## Atxn7l2 (Ataxin 7-like 2) in Mus musculus

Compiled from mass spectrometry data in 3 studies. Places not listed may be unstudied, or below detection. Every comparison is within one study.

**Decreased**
- Eif4a1 knockout vs wild type — splenic B cells from Cd23-cre mice activated for 24 h on CD40L-expressing feeder cells with IL-4 — quantified only in Control (n=3)

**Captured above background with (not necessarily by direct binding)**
- TAF3 reader-BASU pull-down vs nuclear BASU alone — streptavidin pull-downs of nuclear lysates from mouse embryonic stem cells expressing BASU-tagged constructs — quantified only in TAF3 reader (n=4)

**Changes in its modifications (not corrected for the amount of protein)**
- S127 phosphorylation (B7ZCC4): EPO vs untreated, wild-type JAK2 — mouse Ba/F3 pro-B cells expressing JAK2 — 2.2-fold lower (n=4)